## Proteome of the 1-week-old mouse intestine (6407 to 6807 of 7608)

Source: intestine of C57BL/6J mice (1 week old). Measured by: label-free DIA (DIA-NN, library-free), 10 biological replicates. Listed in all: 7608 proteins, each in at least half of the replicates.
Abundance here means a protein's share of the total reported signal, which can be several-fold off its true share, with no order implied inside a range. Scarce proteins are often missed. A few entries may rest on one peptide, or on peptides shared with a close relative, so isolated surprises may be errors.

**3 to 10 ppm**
Aladin (Aaas); Alpha- and gamma-adaptin-binding protein p34 (Aagab); Multidrug resistance-associated protein 1 (Abcc1); ATP-binding cassette sub-family C member 6 (Abcc6); Peroxisomal acyl-coenzyme A oxidase 2 (Acox2); Beta-centractin (Actr1b); Angiomotin-like protein 1 (Amotl1); Anaphase-promoting complex subunit 16 (Anapc16); Anaphase-promoting complex subunit 4 (Anapc4); Anaphase-promoting complex subunit 5 (Anapc5); Mineralization regulator ANKH (Ankh).
AP-1 complex subunit sigma-3 (Ap1s3); Amyloid beta A4 precursor protein-binding family B member 1-interacting protein (Apbb1ip); Adenomatous polyposis coli protein (Apc); Rho GTPase-activating protein 5 (Arhgap5); Rho guanine nucleotide exchange factor 6 (Arhgef6); E3 ubiquitin-protein ligase ARIH2 (Arih2); ADP-ribosylation factor-like protein 6-interacting protein 4 (Arl6ip4); Armadillo repeat-containing X-linked protein 3 (Armcx3); Activating signal cointegrator 1 complex subunit 1 (Ascc1); ATPase family AAA domain-containing protein 2 (Atad2); Potassium-transporting ATPase alpha chain 1 (Atp4a).
Ataxin-1 (Atxn1); Protein BANP (Banp); B-cell lymphoma/leukemia 11B (Bcl11b); Apoptosis regulator Bcl-2 (Bcl2); B-cell CLL/lymphoma 9-like protein (Bcl9l); BCL2/adenovirus E1B 19 kDa protein-interacting protein 3 (Bnip3); Protein BNIP5 (Bnip5); Ribosome biogenesis protein BRX1 homolog (Brix1); Bystin (Bysl); Voltage-dependent L-type calcium channel subunit beta-2 (Cacnb2); Splicing factor Cactin (Cactin).
Calcitonin (Calca); Calcitonin gene-related peptide type 1 receptor (Calcrl); Calmodulin-regulated spectrin-associated protein 1 (Camsap1); Calmodulin-regulated spectrin-associated protein 2 (Camsap2); Cullin-associated NEDD8-dissociated protein 2 (Cand2); Carnosine N-methyltransferase (Carnmt1); Zinc finger protein castor homolog 1 (Casz1); Coiled-coil domain-containing 121, retrogene 1 (Ccdc121rt1); Coiled-coil domain-containing 28A (Ccdc28a); Cyclin-T2 (Ccnt2); CD209g antigen (Cd209g).
Hsp90 co-chaperone Cdc37-like 1 (Cdc37l1); Cdc42 effector protein 3 (Cdc42ep3); Cyclin-dependent kinase 12 (Cdk12); Cyclin-dependent kinase 18 (Cdk18); Cyclin-dependent kinase 9 (Cdk9); Centromere protein K (Cenpk); Cilia- and flagella-associated protein 57 (Cfap57); Calcium-activated chloride channel regulator 3A-1 (Clca3a1); Chloride channel accessory 3B (Clca3b); Lipid scramblase CLPTM1L (Clptm1l); CB1 cannabinoid receptor-interacting protein 1 (Cnrip1).
Contactin-4 (Cntn4); Collagen, type IV, alpha 6 (Col4a6); Coatomer subunit zeta-2 (Copz2); Heme A synthase COX15 (Cox15); Carboxypeptidase M (Cpm); Copine-5 (Cpne5); Cleavage and polyadenylation specificity factor subunit 4 (Cpsf4); Cullin-7 (Cul7); Copper homeostasis protein cutC homolog (Cutc); CUB and zona pellucida-like domain-containing protein 1 (Cuzd1); Cytoplasmic FMR1-interacting protein 2 (Cyfip2).
Dapper homolog 3 (Dact3); Dysbindin domain-containing protein 2 (Dbndd2); DDB1- and CUL4-associated factor 5 (Dcaf5); ATP-dependent RNA helicase DDX18 (Ddx18); Probable ATP-dependent RNA helicase DDX47 (Ddx47); DENN domain-containing protein 5A (Dennd5a); Decreased expression in renal and prostate cancer protein (Derpc); Delta(24)-sterol reductase (Dhcr24); Divergent protein kinase domain 2A (Dipk2a); Disks large-associated protein 5 (Dlgap5); DNA methyltransferase 1-associated protein 1 (Dmap1).
DmX-like protein 2 (Dmxl2); DnaJ homolog subfamily C member 16 (Dnajc16); Docking protein 1 (Dok1); Dolichyldiphosphatase 1 (Dolpp1); Dymeclin (Dym); Dual specificity tyrosine-phosphorylation-regulated kinase 1A (Dyrk1a); Protein EFR3 homolog B (Efr3b); Translation initiation factor eIF2B subunit alpha (Eif2b1); Endosome/lysosome-associated apoptosis and autophagy regulator 1 (Elapor1); Ectonucleoside triphosphate diphosphohydrolase 3 (Entpd3); Ephrin type-A receptor 2 (Epha2).
Ergosterol biosynthetic protein 28 homolog (Erg28); Endoplasmic reticulum-Golgi intermediate compartment protein 2 (Ergic2); Exosome complex component RRP4 (Exosc2); Coagulation factor XIII B chain (F13b); 40-kDa huntingtin-associated protein (F8a1); Family with sequence similarity 104, member A (Fam104a); Protein FAM135A (Fam135a); Protein FAM83F (Fam83f); Protocadherin Fat 4 (Fat4); F-box only protein 3 (Fbxo3); F-box only protein 7 (Fbxo7).
Low affinity immunoglobulin gamma Fc region receptor III (Fcgr3); Squalene synthase (Fdft1); FYVE, RhoGEF and PH domain-containing protein 5 (Fgd5); Fibroleukin (Fgl2); Fibronectin type III domain-containing 1 (Fndc1); Protein farnesyltransferase subunit beta (Fntb); Forkhead box protein F1 (Foxf1); Forkhead box protein P4 (Foxp4); Fibrous sheath-interacting protein 2 (Fsip2); GRB2-associated-binding protein 2 (Gab2); GA-binding protein subunit beta-2 (Gabpb2).
Growth arrest-specific protein 1 (Gas1); Guanylate-binding protein 2 (Gbp2); Glycerophosphodiester phosphodiesterase 1 (Gde1); Gem-associated protein 6 (Gemin6); GDNF family receptor alpha-2 (Gfra2); Gamma-glutamylcyclotransferase (Ggct); Glomulin (Glmn); MHC classIb T15 (Gm11127); G-protein coupled receptor-associated sorting protein 1 (Gprasp1); G protein-regulated inducer of neurite outgrowth 1 (Gprin1); G protein pathway suppressor 2 (Gps2).
Glutathione S-transferase (Gstp3); Transcription initiation factor IIA subunit 2 (Gtf2a2); Histone H1t (H1-6); Intracellular hyaluronan-binding protein 4 (Habp4); HAUS augmin-like complex subunit 1 (Haus1); HAUS augmin-like complex, subunit 6 (Haus6); HAUS augmin-like complex subunit 8 (Haus8); Hemoglobin subunit beta-H1 (Hbb-bh1); HEAT repeat-containing protein 5A (Heatr5a); HEAT repeat-containing protein 6 (Heatr6); Lymphocyte-specific helicase (Hells).
Protein HIRA (Hira); Homeobox protein Hox-A5 (Hoxa5); Neuron-specific calcium-binding protein hippocalcin (Hpca); Heparan sulfate 2-O-sulfotransferase 1 (Hs2st1); HSPB1-associated protein 1 (Hspbap1); Hydroxylysine kinase (Hykk); Iron-sulfur cluster assembly factor IBA57, mitochondrial (Iba57); Probable gluconokinase (Idnk); Interferon-activable protein 205-A (Ifi205a); Intraflagellar transport protein 74 homolog (Ift74); Immunoglobulin superfamily DCC subclass member 4 (Igdcc4).
Insulin-like growth factor-binding protein 5 (Igfbp5); Immunoglobulin kappa variable 10-95 (Igkv10-95); Interleukin-6 receptor subunit beta (Il6st); Inhibitor of growth protein 2 (Ing2); Inhibitor of growth protein 5 (Ing5); SOSS complex subunit C (Inip); Type II inositol 1,4,5-trisphosphate 5-phosphatase (Inpp5b); Insulin-like peptide INSL5 (Insl5); Integrator complex subunit 10 (Ints10); Integrator complex subunit 14 (Ints14); Integrator complex subunit 7 (Ints7).
Integrator complex subunit 9 (Ints9); Importin-11 (Ipo11); Iron-responsive element-binding protein 2 (Ireb2); Interferon regulatory factor 5 (Irf5); Immunity-related GTPase family M protein 2 (Irgm2); Inositol-trisphosphate 3-kinase C (Itpkc); Transcription factor Jun (Jun); KN motif and ankyrin repeat domain-containing protein 4 (Kank4); Mast/stem cell growth factor receptor Kit (Kit); Krueppel-like factor 13 (Klf13); Histone-lysine N-methyltransferase 2B (Kmt2b).
Small kinetochore-associated protein (Knstrn); Laminin subunit alpha-3 (Lama3); Glutathione S-transferase LANCL1 (Lancl1); Ligand-dependent corepressor (Lcor); Low density lipoprotein receptor adapter protein 1 (Ldlrap1); Galectin-8 (Lgals8); G-protein coupled receptor-associated protein LMBRD2 (Lmbrd2); Leucine-rich repeat-containing protein 25 (Lrrc25); Leucine-rich repeat-containing protein 38 (Lrrc38); Protein LSM12 (Lsm12); U6 snRNA-associated Sm-like protein LSm5 (Lsm5).
Latent-transforming growth factor beta-binding protein 1 (Ltbp1); Leucine rich adaptor protein 1-like (Lurap1l); Lymphocyte antigen 6A-2/6E-1 (Ly6a); MAD2L1-binding protein (Mad2l1bp); E3 ubiquitin-protein transferase MAEA (Maea); Transcription factor Maf (Maf); Endoplasmic reticulum mannosyl-oligosaccharide 1,2-alpha-mannosidase (Man1b1); Mitogen-activated protein kinase kinase kinase kinase 3 (Map4k3); C-Jun-amino-terminal kinase-interacting protein 3 (Mapk8ip3); MARVEL domain-containing protein 1 (Marveld1); MARVEL domain-containing protein 2 (Marveld2).
Myc-associated zinc finger protein (Maz); Muscleblind-like protein 3 (Mbnl3); Malonyl-CoA-acyl carrier protein transacylase, mitochondrial (Mcat); Mediator of RNA polymerase II transcription subunit 12 (Med12); Mediator of RNA polymerase II transcription subunit 13 (Med13); Mediator of RNA polymerase II transcription subunit 7 (Med7); Tyrosine-protein kinase Mer (Mertk); Ubiquitin carboxyl-terminal hydrolase MINDY-2 (Mindy2); Ubiquitin carboxyl-terminal hydrolase MINDY-3 (Mindy3); Protein AF-9 (Mllt3); 72 kDa type IV collagenase (Mmp2).
Macrophage-expressed gene 1 protein (Mpeg1); Small ribosomal subunit protein uS10m (Mrps10); Mitochondrial fission regulator 1 (Mtfr1); Translation initiation factor IF-2, mitochondrial (Mtif2); Phosphatidylinositol-3,5-bisphosphate 3-phosphatase MTMR14 (Mtmr14); Methionine synthase (Mtr); N-alpha-acetyltransferase 80 (Naa80); NGFI-A-binding protein 1 (Nab1); H/ACA ribonucleoprotein complex non-core subunit NAF1 (Naf1); Nuclear receptor coactivator 7 (Ncoa7); Serine/threonine-protein kinase Nek3 (Nek3).
Transcriptional repressor NF-X1 (Nfx1); Nuclear transcription factor, X-box-binding-like 1 (Nfxl1); 60S ribosome subunit biogenesis protein NIP7 homolog (Nip7); NK1 transcription factor-related protein 2 (Nkx1-2); Homeobox protein Nkx-2.3 (Nkx2-3); 60S ribosomal export protein NMD3 (Nmd3); Glycylpeptide N-tetradecanoyltransferase 2 (Nmt2); Nucleolar protein 11 (Nol11); Nucleolar protein 14 (Nop14); Neurogenic locus notch homolog protein 2 (Notch2); COUP transcription factor 2 (Nr2f2).
Nuclear receptor-binding protein 2 (Nrbp2); Neuropilin-1 (Nrp1); 5'-nucleotidase domain-containing 2 (Nt5dc2); 2'-5'-oligoadenylate synthase-like protein 1 (Oasl1); Outer dense fiber protein 2 (Odf2); Prolyl 3-hydroxylase OGFOD1 (Ogfod1); Olfactomedin-like protein 3 (Olfml3); Olfactory receptor (Or6n2); ORM1-like protein 1 (Ormdl1); Oxysterol-binding protein-related protein 8 (Osbpl8); OTU domain-containing protein 7B (Otud7b).
Oxidoreductase-like domain-containing protein 1 (Oxld1); Protein PAT1 homolog 1 (Patl1); PCI domain-containing protein 2 (Pcid2); Neuroendocrine convertase 1 (Pcsk1); Dual specificity calcium/calmodulin-dependent 3',5'-cyclic nucleotide phosphodiesterase 1B (Pde1b); High affinity cGMP-specific 3',5'-cyclic phosphodiesterase 9A (Pde9a); Platelet-derived growth factor receptor alpha (Pdgfra); Paternally-expressed gene 3 protein (Peg3); Profilin-3 (Pfn3); Phosphatidylinositol 4-kinase type 2-beta (Pi4k2b); Phosphatidylinositol 4-kinase beta (Pi4kb).
Phosphatidylinositol 3-kinase catalytic subunit type 3 (Pik3c3); Phosphatidylinositol 3-kinase regulatory subunit beta (Pik3r2); 1-phosphatidylinositol 4,5-bisphosphate phosphodiesterase gamma-1 (Plcg1); Phosphomannomutase 1 (Pmm1); PNMA family member 8B (Pnma8b); Patatin-like phospholipase domain-containing protein 2 (Pnpla2); Centrosomal protein POC5 (Poc5); Processing of 1, ribonuclease P/MRP family, (S. cerevisiae) (Pop1); Peptidyl-prolyl cis-trans isomerase-like 4 (Ppil4); RelA-associated inhibitor (Ppp1r13l); Serine/threonine-protein phosphatase 2A catalytic subunit beta isoform (Ppp2cb).
Peptidylprolyl isomerase domain and WD repeat-containing protein 1 (Ppwd1); Prolyl endopeptidase-like (Prepl); Protein arginine N-methyltransferase 3 (Prmt3); Proline and serine-rich protein 1 (Proser1); Serine protease 30 (Prss30); Proteasome assembly chaperone 4 (Psmg4); Pentatricopeptide repeat-containing protein 2, mitochondrial (Ptcd2); Phosphatidylserine synthase 1 (Ptdss1); Phosphatidylinositol 3,4,5-trisphosphate 3-phosphatase and dual-specificity protein phosphatase PTEN (Pten); Protein tyrosine phosphatase type IVA 2 (Ptp4a2); Tyrosine-protein phosphatase non-receptor type 9 (Ptpn9).
Pumilio homolog 3 (Pum3); Pyrin and HIN domain-containing protein 1 (Pyhin1); Uncharacterized protein C1orf21 homolog (Q8K207); Ashwin (Q922M7); UPF0538 protein C2orf76 homolog (Q9CRW3); UPF0690 protein C1orf52 homolog (Q9CWU4); R3H domain-containing protein 2 (R3hdm2); Rap1 GTPase-activating protein 1 (Rap1gap); RanBP-type and C3HC4-type zinc finger-containing protein 1 (Rbck1); RNA-binding protein 28 (Rbm28); RNA 3'-terminal phosphate cyclase-like protein (Rcl1).
Regulator of cell cycle RGCC (Rgcc); Rapamycin-insensitive companion of mTOR (Rictor); Serine/threonine-protein kinase RIO2 (Riok2); Ribosomal oxygenase 1 (Riox1); Regulator of MON1-CCZ1 complex (Rmc1); E3 ubiquitin-protein ligase RMND5A (Rmnd5a); Ribonuclease 2B (Rnase2b); E3 ubiquitin-protein ligase RNF170 (Rnf170); mRNA-capping enzyme (Rngtt); RNA-binding protein Ro60 (RO60); RNA polymerase II-associated protein 1 (Rpap1).
Ribosome production factor 2 homolog (Rpf2); Large ribosomal subunit protein uL30-like 1 (Rpl7l1); Ribonuclease P protein subunit p40 (Rpp40); Ribosomal protein S6 kinase alpha-5 (Rps6ka5); Repetin (Rptn); Ribosomal RNA processing protein 36 homolog (Rrp36); Sterile alpha motif domain-containing protein 1 (Samd1); Protein Smaug homolog 1 (Samd4a); Myotubularin-related protein 5 (Sbf1); Myotubularin-related protein 13 (Sbf2); Secretoglobin family 2B member 2 (Scgb2b2).
Sodium channel modifier 1 (Scnm1); Secernin-3 (Scrn3); Protein-associating with the carboxyl-terminal domain of ezrin (Scyl3); Short-chain dehydrogenase/reductase family 9C member 7 (Sdr9c7); Selenocysteine insertion sequence-binding protein 2-like (Secisbp2l); Septin-1 (Septin1); SH3-containing GRB2-like protein 3-interacting protein 1 (Sgip1); Leucine-rich repeat protein SHOC-2 (Shoc2); Solute carrier family 2, facilitated glucose transporter member 1 (Slc2a1); Solute carrier family 35 member B1 (Slc35b1); Solute carrier family 35 member F2 (Slc35f2).
Sodium- and chloride-dependent neutral and basic amino acid transporter B(0+) (Slc6a14); Schlafen family member 9 (Slfn9); Mothers against decapentaplegic homolog 5 (Smad5); Small cell adhesion glycoprotein (Smagp); SPARC-related modular calcium-binding protein 2 (Smoc2); Smad nuclear-interacting protein 1 (Snip1); Sorting nexin-14 (Snx14); Sorting nexin-24 (Snx24); SPATS2-like protein (Spats2l); Kinetochore protein Spc25 (Spc25); Msx2-interacting protein (Spen).
Transcription factor PU.1 (Spi1); Spectrin alpha chain, erythrocytic 1 (Spta1); Spectrin beta chain (Sptbn2); Sequestosome-1 (Sqstm1); Sarcospan (Sspn); Alpha-N-acetylgalactosaminide alpha-2,6-sialyltransferase 6 (St6galnac6); Stimulator of interferon genes protein (Sting1); SUN domain-containing ossification factor (Suco); Syncoilin (Sync); Trace amine-associated receptor 5 (Taar5); Transcription initiation factor TFIID subunit 6 (Taf6).
General receptor for phosphoinositides 1-associated scaffold protein (Tamalin); Antigen peptide transporter 1 (Tap1); Taste receptor type 2 member 123 (Tas2r123); TBC1 domain family member 24 (Tbc1d24); TBC1 domain family member 4 (Tbc1d4); TBC domain-containing protein kinase-like protein (Tbck); Serine/threonine-protein kinase TBK1 (Tbk1); Transducin beta-like protein 3 (Tbl3); Transcription factor E2-alpha (Tcf3); Tyrosyl-DNA phosphodiesterase 1 (Tdp1); Tyrosyl-DNA phosphodiesterase 2 (Tdp2).
Tudor and KH domain-containing protein (Tdrkh); Telomerase protein component 1 (Tep1); Telomeric repeat-binding factor 2 (Terf2); Tissue factor pathway inhibitor (Tfpi); Thrombospondin-4 (Thbs4); Thymidine kinase, cytosolic (Tk1); Toll-like receptor 3 (Tlr3); Complex I assembly factor TMEM126B, mitochondrial (Tmem126b); Transmembrane protein 161A (Tmem161a); Protein kish-B (Tmem167b); Insulin-like growth factor-binding protein 3 receptor (Tmem219).
Transmembrane protein 236 (Tmem236); Transmembrane protein 256 (Tmem256); Transmembrane protein 41B (Tmem41b); Transmembrane protein 45B (Tmem45b); Transmembrane protein with metallophosphoesterase domain (Tmppe); Activated CDC42 kinase 1 (Tnk2); Torsin-1A (Tor1a); Trafficking kinesin-binding protein 1 (Trak1); Trafficking protein particle complex subunit 10 (Trappc10); Trafficking protein particle complex subunit 13 (Trappc13); Trafficking protein particle complex subunit 2-like protein (Trappc2l).
Trafficking protein particle complex subunit 9 (Trappc9); T cell receptor alpha variable 14D-1 (Trav14d-1); Tripartite motif-containing protein 3 (Trim3); tRNA (adenine(58)-N(1))-methyltransferase non-catalytic subunit TRM6 (Trmt6); Tetraspanin-14 (Tspan14); Tetraspanin-6 (Tspan6); Pre-rRNA-processing protein TSR1 homolog (Tsr1); Tetratricopeptide repeat protein 19, mitochondrial (Ttc19); E3 ubiquitin-protein ligase TTC3 (Ttc3); Protein tweety homolog 3 (Ttyh3); Tubulin alpha-8 chain (Tuba8).
Dolichyl-diphosphooligosaccharide--protein glycosyltransferase subunit TUSC3 (Tusc3); Terminal uridylyltransferase 4 (Tut4); Golgi apparatus membrane protein TVP23 homolog B (Tvp23b); Thioredoxin-like protein 4A (Txnl4a); Ubiquitin-conjugating enzyme E2 S (Ube2s); Protein unc-119 homolog A (Unc119); Vitamin D3 receptor (Vdr); Pantetheinase (Vnn1); Vam6/Vps39-like protein (Vps39); WD repeat and FYVE domain-containing protein 3 (Wdfy3); WD repeat-containing protein 3 (Wdr3).
Protein KIBRA (Wwc1); XK-related protein 5 (Xkr5); Protein YIF1A (Yif1a); Protein yippee-like 5 (Ypel5); 3'-5' RNA helicase YTHDC2 (Ythdc2); YTH domain-containing family protein 2 (Ythdf2); Zinc finger and BTB domain-containing 21 (Zbtb21); Palmitoyltransferase ZDHHC13 (Zdhhc13); AN1-type zinc finger protein 5 (Zfand5); Zinc finger protein 512B (Zfp512b); Zinc finger protein 869 (Zfp869).
Zinc fingers and homeoboxes protein 2 (Zhx2); Zinc finger protein 280D (Znf280d); Zinc finger protein 346 (Znf346); Zinc finger protein 787 (Znf787); Zinc finger protein 800 (Znf800).